# MGAL_10B021156 (40S ribosomal protein S26) in Mytilus galloprovincialis [A0A8B6EK07]

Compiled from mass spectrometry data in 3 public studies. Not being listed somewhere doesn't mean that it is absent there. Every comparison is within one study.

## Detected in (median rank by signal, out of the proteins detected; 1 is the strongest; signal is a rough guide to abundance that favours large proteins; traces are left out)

• oocytes  #730 of 2700 (1 study)
• hemocytes  #540 of 1100 (1 study)
• gill  #1100 of 3600 (1 study)